# Ala-Thr

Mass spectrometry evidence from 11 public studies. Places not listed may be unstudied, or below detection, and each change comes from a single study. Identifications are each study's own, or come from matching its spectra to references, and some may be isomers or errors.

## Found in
* cultured cells (Eggerthella lenta) [1 study]
* cultured cells (Fusobacterium nucleatum) [1 study]
* jejunum lumen (Homo sapiens) [1 study]
* feces (Homo sapiens) [1 study]
* intestinal lumen (Homo sapiens) [1 study]
* stool (Homo sapiens) [1 study]
* A549 cells (Homo sapiens) [1 study]
* A549 cells (Homo sapiens with Rickettsia parkeri) [1 study]
* hippocampus (Mus musculus) [1 study]
* hypothalamus (Mus musculus) [1 study]
* medulla (Mus musculus) [1 study]
* midbrain (Mus musculus) [1 study]
* olfactory bulb (Mus musculus) [1 study]
* pons (Mus musculus) [1 study]
* thalamus (Mus musculus) [1 study]
* basal ganglia (Mus musculus) [1 study]
* cecal contents (Mus musculus) [1 study]
* cecal contents (Mus musculus with Eggerthella lenta) [1 study]
* large intestine contents (Mus musculus) [1 study]
* large intestine contents (Mus musculus with Eggerthella lenta) [1 study]
* small intestine contents (Mus musculus) [1 study]
* small intestine contents (Mus musculus with Eggerthella lenta) [1 study]
* heart (Mus musculus) [1 study]
* cerebral cortex (Mus musculus) [1 study]
* infected red blood cells (Plasmodium falciparum with Homo sapiens) [1 study]

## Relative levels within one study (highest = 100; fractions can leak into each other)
* Mus musculus: medulla 100, pons 71, thalamus 52, cerebellum 41, down to olfactory bulb 11

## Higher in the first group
* cerebellum of male and female C57BL/6NCrl mice; 59 weeks vs 16 weeks old: 1.6-fold (n=16)
* feces of infants and young children; age 2 months vs birth: 5.6-fold (n=40)
* feces of infants and young children; age 6 months vs birth: 4.6-fold (n=40)
* feces of infants and young children; age 24 months vs birth: 1.9-fold (n=40)

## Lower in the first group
* anaerobic liquid cultures of Eggerthella lenta (cells and medium); 48 h vs 6 h of growth in BHI-R medium: 3.9-fold (n=3)
* anaerobic liquid cultures of Eggerthella lenta (cells and medium); 48 h vs 6 h of growth in CHG-R medium: 6.3-fold (n=3)
* anaerobic liquid cultures of Eggerthella lenta (cells and medium); 48 h vs 6 h of growth in Gifu-R medium: 2.1-fold (n=3)
* anaerobic liquid cultures of Eggerthella lenta (cells and medium); 48 h vs 6 h of growth in Mega-R medium: 3.2-fold (n=3)
* P. falciparum 3D7-infected human erythrocyte cultures; indolmycin vs untreated, 78 h after drug administration (second cycle, 34 hpi): 5.5-fold (n=3)
* P. falciparum 3D7-infected human erythrocyte cultures; indolmycin vs untreated, 88 h after drug administration (second cycle, 44 hpi): 3.5-fold (n=3)

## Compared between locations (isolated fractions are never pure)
* brain regions of 92-week-old wild-type C57BL/6N mice; olfactory bulb vs cerebral cortex: 2.8-fold lower (n=15)